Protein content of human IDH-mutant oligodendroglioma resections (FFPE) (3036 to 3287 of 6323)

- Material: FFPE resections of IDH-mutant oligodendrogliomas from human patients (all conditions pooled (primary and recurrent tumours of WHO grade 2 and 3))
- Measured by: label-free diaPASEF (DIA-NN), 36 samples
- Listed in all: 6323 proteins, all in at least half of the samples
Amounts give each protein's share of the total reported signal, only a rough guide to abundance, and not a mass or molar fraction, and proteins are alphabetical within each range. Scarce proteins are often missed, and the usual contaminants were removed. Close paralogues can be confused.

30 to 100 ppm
gene	accession	protein
AAMDC	Q9H7C9	Mth938 domain-containing protein
ABCB6	Q9NP58	ATP-binding cassette sub-family B member 6
ABHD5	Q8WTS1	1-acylglycerol-3-phosphate O-acyltransferase ABHD5
ACADL	P28330	Long-chain specific acyl-CoA dehydrogenase, mitochondrial
ACSS3	Q9H6R3	Acyl-CoA synthetase short-chain family member 3, mitochondrial
ADAM22	Q9P0K1	Disintegrin and metalloproteinase domain-containing protein 22
AFAP1L2	Q8N4X5	Actin filament-associated protein 1-like 2
AGPS	O00116	Alkyldihydroxyacetonephosphate synthase, peroxisomal
AIMP1	Q12904	Aminoacyl tRNA synthase complex-interacting multifunctional protein 1
AKR1C2	P52895	Aldo-keto reductase family 1 member C2
ALDH16A1	Q8IZ83	Aldehyde dehydrogenase family 16 member A1
ALG1	Q9BT22	Chitobiosyldiphosphodolichol beta-mannosyltransferase
ANXA11	P50995	Annexin A11
ARFIP1	P53367	Arfaptin-1
ARHGEF11	O15085	Rho guanine nucleotide exchange factor 11
ARHGEF40	Q8TER5	Rho guanine nucleotide exchange factor 40
ARMT1	Q9H993	Damage-control phosphatase ARMT1
ARPIN	Q7Z6K5	Arpin
ARRB2	P32121	Beta-arrestin-2
ASMTL	O95671	Probable bifunctional dTTP/UTP pyrophosphatase/methyltransferase protein
ATP6V1F	Q16864	V-type proton ATPase subunit F
AUP1	Q9Y679	Lipid droplet-regulating VLDL assembly factor AUP1
BAG2	O95816	BAG family molecular chaperone regulator 2
BBS9	Q3SYG4	Protein PTHB1
BGN	P21810	Biglycan
BNIP1	Q12981	Vesicle transport protein SEC20
C2CD2L	O14523	Phospholipid transfer protein C2CD2L
C2orf72	A6NCS6	Uncharacterized protein C2orf72
CASKIN2	Q8WXE0	Caskin-2
CASTOR2	A6NHX0	Cytosolic arginine sensor for mTORC1 subunit 2
CAVIN2	O95810	Caveolae-associated protein 2
CBX5	P45973	Chromobox protein homolog 5
CCDC127	Q96BQ5	Coiled-coil domain-containing protein 127
CCDC51	Q96ER9	Mitochondrial potassium channel
CDH10	Q9Y6N8	Cadherin-10
CHCHD6	Q9BRQ6	MICOS complex subunit MIC25
CIT	O14578	Citron Rho-interacting kinase
CLPX	O76031	ATP-dependent clpX-like chaperone, mitochondrial
CMTR1	Q8N1G2	Cap-specific mRNA (nucleoside-2'-O-)-methyltransferase 1
CNTN2	Q02246	Contactin-2
CNTNAP2	Q9UHC6	Contactin-associated protein-like 2
COLGALT2	Q8IYK4	Procollagen galactosyltransferase 2
COMMD2	Q86X83	COMM domain-containing protein 2
COPE	O14579	Coatomer subunit epsilon
COX7A2L	O14548	Cytochrome c oxidase subunit 7A2-like, mitochondrial
CPOX	P36551	Oxygen-dependent coproporphyrinogen-III oxidase, mitochondrial
CPSF1	Q10570	Cleavage and polyadenylation specificity factor subunit 1
CRACD	Q6ZU35	Capping protein-inhibiting regulator of actin dynamics
CSDE1	O75534	Cold shock domain-containing protein E1
CSNK1G3	Q9Y6M4	Casein kinase I isoform gamma-3
CSNK2B	P67870	Casein kinase II subunit beta
CSTF1	Q05048	Cleavage stimulation factor subunit 1
CSTF3	Q12996	Cleavage stimulation factor subunit 3
CTBP2	P56545	C-terminal-binding protein 2
CTSZ	Q9UBR2	Cathepsin Z
CXorf38	Q8TB03	Uncharacterized protein CXorf38
DAGLA	Q9Y4D2	Diacylglycerol lipase-alpha
DAP3	P51398	Small ribosomal subunit protein mS29
DCTN5	Q9BTE1	Dynactin subunit 5
DDRGK1	Q96HY6	DDRGK domain-containing protein 1
DDX20	Q9UHI6	Probable ATP-dependent RNA helicase DDX20
DDX50	Q9BQ39	ATP-dependent RNA helicase DDX50
DDX56	Q9NY93	Probable ATP-dependent RNA helicase DDX56
DENND5A	Q6IQ26	DENN domain-containing protein 5A
DERL1	Q9BUN8	Derlin-1
DIRAS1	O95057	GTP-binding protein Di-Ras1
DLG2	Q15700	Disks large homolog 2
DMD	P11532	Dystrophin
DNAJB4	Q9UDY4	DnaJ homolog subfamily B member 4
DNAJC30	Q96LL9	DnaJ homolog subfamily C member 30, mitochondrial
DNAJC7	Q99615	DnaJ homolog subfamily C member 7
EDC3	Q96F86	Enhancer of mRNA-decapping protein 3
EEPD1	Q7L9B9	Endonuclease/exonuclease/phosphatase family domain-containing protein 1
EHD2	Q9NZN4	EH domain-containing protein 2
EIF2B3	Q9NR50	Translation initiation factor eIF2B subunit gamma
EIF3M	Q7L2H7	Eukaryotic translation initiation factor 3 subunit M
EIPR1	Q53HC9	EARP and GARP complex-interacting protein 1
EMC4	Q5J8M3	ER membrane protein complex subunit 4
EP400	Q96L91	E1A-binding protein p400
EPHA4	P54764	Ephrin type-A receptor 4
ETHE1	O95571	Persulfide dioxygenase ETHE1, mitochondrial
EXOG	Q9Y2C4	Nuclease EXOG, mitochondrial
EXOSC6	Q5RKV6	Exosome complex component MTR3
FABP7	O15540	Fatty acid-binding protein, brain
FARS2	O95363	Phenylalanine--tRNA ligase, mitochondrial
FHIT	P49789	Bis(5'-adenosyl)-triphosphatase
FNTB	P49356	Protein farnesyltransferase subunit beta
GABARAPL2	P60520	Gamma-aminobutyric acid receptor-associated protein-like 2
GALE	Q14376	UDP-glucose 4-epimerase
GBF1	Q92538	Golgi-specific brefeldin A-resistance guanine nucleotide exchange factor 1
GBP1	P32455	Guanylate-binding protein 1
GDPD1	Q8N9F7	Lysophospholipase D GDPD1
GFUS	Q13630	GDP-L-fucose synthase
GGCT	O75223	Gamma-glutamylcyclotransferase
GIMAP4	Q9NUV9	GTPase IMAP family member 4
GLTP	Q9NZD2	Glycolipid transfer protein
GOLGA2	Q08379	Golgin subfamily A member 2
GORASP2	Q9H8Y8	Golgi reassembly-stacking protein 2
GPKOW	Q92917	G-patch domain and KOW motifs-containing protein
GTF3C4	Q9UKN8	General transcription factor 3C polypeptide 4
GTPBP4	Q9BZE4	GTP-binding protein 4
HECA	Q9UBI9	Headcase protein homolog
HMBOX1	Q6NT76	Homeobox-containing protein 1
HMGCL	P35914	Hydroxymethylglutaryl-CoA lyase, mitochondrial
HPCAL4	Q9UM19	Hippocalcin-like protein 4
HSD17B11	Q8NBQ5	Estradiol 17-beta-dehydrogenase 11
IBA57	Q5T440	Iron-sulfur cluster assembly factor IBA57, mitochondrial
IGHV5-51	A0A0C4DH38	Immunoglobulin heavy variable 5-51
IGLV3-9	A0A075B6K5	Immunoglobulin lambda variable 3-9
IK	Q13123	Protein Red
INPP5K	Q9BT40	Inositol polyphosphate 5-phosphatase K
ITIH1	P19827	Inter-alpha-trypsin inhibitor heavy chain H1
ITPK1	Q13572	Inositol-tetrakisphosphate 1-kinase
IWS1	Q96ST2	Protein IWS1 homolog
JPT1	Q9UK76	Jupiter microtubule associated homolog 1
KDM1A	O60341	Lysine-specific histone demethylase 1A
KDSR	Q06136	3-ketodihydrosphingosine reductase
LACTB2	Q53H82	Endoribonuclease LACTB2
LAMA2	P24043	Laminin subunit alpha-2
LETMD1	Q6P1Q0	LETM1 domain-containing protein 1
LRRC40	Q9H9A6	Leucine-rich repeat-containing protein 40
LRSAM1	Q6UWE0	E3 ubiquitin-protein ligase LRSAM1
LSM1	O15116	U6 snRNA-associated Sm-like protein LSm1
LSM14B	Q9BX40	Protein LSM14 homolog B
MAGED1	Q9Y5V3	Melanoma-associated antigen D1
MAN2B1	O00754	Lysosomal alpha-mannosidase
MARK2	Q7KZI7	Serine/threonine-protein kinase MARK2
MBOAT2	Q6ZWT7	Membrane-bound glycerophospholipid O-acyltransferase 2
MCEE	Q96PE7	Methylmalonyl-CoA epimerase, mitochondrial
MEPCE	Q7L2J0	7SK snRNA methylphosphate capping enzyme
METTL16	Q86W50	RNA N(6)-adenosine-methyltransferase METTL16
MIA3	Q5JRA6	Transport and Golgi organization protein 1 homolog
MICAL3	Q7RTP6	[F-actin]-monooxygenase MICAL3
MMS19	Q96T76	MMS19 nucleotide excision repair protein homolog
MOCS3	O95396	Adenylyltransferase and sulfurtransferase MOCS3
MRAS	O14807	Ras-related protein M-Ras
MRPL12	P52815	Large ribosomal subunit protein bL12m
MRPL16	Q9NX20	Large ribosomal subunit protein uL16m
MRPL23	Q16540	Large ribosomal subunit protein uL23m
MRPL27	Q9P0M9	Large ribosomal subunit protein bL27m
MRPL28	Q13084	Large ribosomal subunit protein bL28m
MRPS17	Q9Y2R5	Small ribosomal subunit protein uS17m
MRPS2	Q9Y399	Small ribosomal subunit protein uS2m
MSRB2	Q9Y3D2	Methionine-R-sulfoxide reductase B2, mitochondrial
MTARC1	Q5VT66	Mitochondrial amidoxime-reducing component 1
MTPAP	Q9NVV4	Poly(A) RNA polymerase, mitochondrial
MYOF	Q9NZM1	Myoferlin
MZT2B	Q6NZ67	Mitotic-spindle organizing protein 2B
NAA10	P41227	N-alpha-acetyltransferase 10
NDUFA2	O43678	NADH dehydrogenase [ubiquinone] 1 alpha subcomplex subunit 2
NDUFAF1	Q9Y375	Complex I intermediate-associated protein 30, mitochondrial
NDUFAF4	Q9P032	NADH dehydrogenase [ubiquinone] 1 alpha subcomplex assembly factor 4
NECTIN1	Q15223	Nectin-1
NENF	Q9UMX5	Neudesin
NUCB2	P80303	Nucleobindin-2
NUMBL	Q9Y6R0	Numb-like protein
NUP107	P57740	Nuclear pore complex protein Nup107
NUP160	Q12769	Nuclear pore complex protein Nup160
OPLAH	O14841	5-oxoprolinase
OSBP	P22059	Oxysterol-binding protein 1
P2RX7	Q99572	P2X purinoceptor 7
PAAF1	Q9BRP4	Proteasomal ATPase-associated factor 1
PAK1	Q13153	Serine/threonine-protein kinase PAK 1
PBRM1	Q86U86	Protein polybromo-1
PCK2	Q16822	Phosphoenolpyruvate carboxykinase [GTP], mitochondrial
PCYT1A	P49585	Choline-phosphate cytidylyltransferase A
PELO	Q9BRX2	Protein pelota homolog
PGAP1	Q75T13	GPI inositol-deacylase
PGLYRP2	Q96PD5	N-acetylmuramoyl-L-alanine amidase
PGS1	Q32NB8	CDP-diacylglycerol--glycerol-3-phosphate 3-phosphatidyltransferase, mitochondrial
PIAS4	Q8N2W9	E3 SUMO-protein ligase PIAS4
PIK3R1	P27986	Phosphatidylinositol 3-kinase regulatory subunit alpha
PIK3R4	Q99570	Phosphoinositide 3-kinase regulatory subunit 4
PIN4	Q9Y237	Peptidyl-prolyl cis-trans isomerase NIMA-interacting 4
PIP4K2C	Q8TBX8	Phosphatidylinositol 5-phosphate 4-kinase type-2 gamma
PKP4	Q99569	Plakophilin-4
PLBD1	Q6P4A8	Phospholipase B-like 1
PLCL2	Q9UPR0	Inactive phospholipase C-like protein 2
PLEKHO2	Q8TD55	Pleckstrin homology domain-containing family O member 2
PLRG1	O43660	Pleiotropic regulator 1
POGLUT1	Q8NBL1	Protein O-glucosyltransferase 1
POLR2A	P24928	DNA-directed RNA polymerase II subunit RPB1
POLR2C	P19387	DNA-directed RNA polymerase II subunit RPB3
POLRMT	O00411	DNA-directed RNA polymerase, mitochondrial
POTEF	A5A3E0	POTE ankyrin domain family member F
PPM1G	O15355	Protein phosphatase 1G
PPM1L	Q5SGD2	Protein phosphatase 1L
PRKAR1B	P31321	cAMP-dependent protein kinase type I-beta regulatory subunit
PRKCE	Q02156	Protein kinase C epsilon type
PRPF3	O43395	U4/U6 small nuclear ribonucleoprotein Prp3
PRPF38B	Q5VTL8	Pre-mRNA-splicing factor 38B
PSD2	Q9BQI7	PH and SEC7 domain-containing protein 2
PSMB10	P40306	Proteasome subunit beta type-10
PTK7	Q13308	Inactive tyrosine-protein kinase 7
PTPRD	P23468	Receptor-type tyrosine-protein phosphatase delta
RAB29	O14966	Ras-related protein Rab-7L1
RAB4B	P61018	Ras-related protein Rab-4B
RAB9A	P51151	Ras-related protein Rab-9A
RAD21	O60216	Double-strand-break repair protein rad21 homolog
RAD23A	P54725	UV excision repair protein RAD23 homolog A
RALGAPA1	Q6GYQ0	Ral GTPase-activating protein subunit alpha-1
RANBP2	P49792	E3 SUMO-protein ligase RanBP2
RANBP3	Q9H6Z4	Ran-binding protein 3
RANBP6	O60518	Ran-binding protein 6
RAP1GAP	P47736	Rap1 GTPase-activating protein 1
RBM10	P98175	RNA-binding protein 10
RECQL	P46063	ATP-dependent DNA helicase Q1
RFC1	P35251	Replication factor C subunit 1
RFC5	P40937	Replication factor C subunit 5
RMC1	Q96DM3	Regulator of MON1-CCZ1 complex
RPL26L1	Q9UNX3	Ribosomal protein uL24-like
RRAGC	Q9HB90	Ras-related GTP-binding protein C
RRS1	Q15050	Ribosome biogenesis regulatory protein homolog
RTCA	O00442	RNA 3'-terminal phosphate cyclase
S100A4	P26447	Protein S100-A4
SCAMP2	O15127	Secretory carrier-associated membrane protein 2
SCO1	O75880	Protein SCO1 homolog, mitochondrial
SETD3	Q86TU7	Actin-histidine N-methyltransferase
SLC6A17	Q9H1V8	Sodium-dependent neutral amino acid transporter SLC6A17
SLC7A1	P30825	High affinity cationic amino acid transporter 1
SLC8A1	P32418	Sodium/calcium exchanger 1
SLC9A6	Q92581	Sodium/hydrogen exchanger 6
SMAP2	Q8WU79	Stromal membrane-associated protein 2
SMYD5	Q6GMV2	Protein-lysine N-trimethyltransferase SMYD5
SNW1	Q13573	SNW domain-containing protein 1
SNX9	Q9Y5X1	Sorting nexin-9
SPAST	Q9UBP0	Spastin
SPECC1	Q5M775	Cytospin-B
SQSTM1	Q13501	Sequestosome-1
SRP54	P61011	Signal recognition particle subunit SRP54
STK38L	Q9Y2H1	Serine/threonine-protein kinase 38-like
TANC1	Q9C0D5	Protein TANC1
TAP1	Q03518	Antigen peptide transporter 1
TBRG4	Q969Z0	FAST kinase domain-containing protein 4
TBXAS1	P24557	Thromboxane-A synthase
TMOD3	Q9NYL9	Tropomodulin-3
TMTC3	Q6ZXV5	Protein O-mannosyl-transferase TMTC3
TOP1	P11387	DNA topoisomerase 1
TRMT2A	Q8IZ69	tRNA (uracil-5-)-methyltransferase homolog A
TUBGCP3	Q96CW5	Gamma-tubulin complex component 3
UFSP2	Q9NUQ7	Ufm1-specific protease 2
UGDH	O60701	UDP-glucose 6-dehydrogenase
USP24	Q9UPU5	Ubiquitin carboxyl-terminal hydrolase 24
VPS53	Q5VIR6	Vacuolar protein sorting-associated protein 53 homolog
WDFY1	Q8IWB7	WD repeat and FYVE domain-containing protein 1
WDR36	Q8NI36	WD repeat-containing protein 36
XPO5	Q9HAV4	Exportin-5
ZC2HC1A	Q96GY0	Zinc finger C2HC domain-containing protein 1A
ZC3H14	Q6PJT7	Zinc finger CCCH domain-containing protein 14
ZC3H7B	Q9UGR2	Zinc finger CCCH domain-containing protein 7B
ZC3HC1	Q86WB0	Zinc finger C3HC-type protein 1
ZNF638	Q14966	Zinc finger protein 638